Cricetulus griseus I79_002670 (Cullin-associated NEDD8-dissociated protein 1)

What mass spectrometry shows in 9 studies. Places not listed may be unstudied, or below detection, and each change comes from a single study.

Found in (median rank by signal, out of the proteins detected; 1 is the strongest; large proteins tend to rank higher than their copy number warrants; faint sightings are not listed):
  V79 cells	no. 140 of 2200 (1 study)
  CHO-K1 cells	no. 210 of 3700 (4 studies, 38 to 300)
  CHO cells	no. 250 of 1100 (1 study)
  CHO-K1GS cells	no. 520 of 4700 (1 study)

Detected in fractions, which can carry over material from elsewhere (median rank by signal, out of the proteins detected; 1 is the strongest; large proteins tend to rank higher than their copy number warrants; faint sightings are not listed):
  CHO cells, subcellular fractions pooled	no. 460 of 4600 (1 study)
  CHO cells, culture medium	no. 380 of 1400 (1 study)

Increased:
  day 7 vs day 3 of fed-batch cultivation, in CHO-K1 cells from 2 L bioreactor fed-batch cultivations: 1.6× (n=3)

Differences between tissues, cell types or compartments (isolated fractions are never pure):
  small extracellular vesicles vs microvesicles, late death phase, in Cricetulus griseus CHO-K1 cells: quantified only in EV late death (n=2)
  small extracellular vesicles vs soluble host cell protein, late death phase, in Cricetulus griseus CHO-K1 cells: quantified only in EV late death (n=2)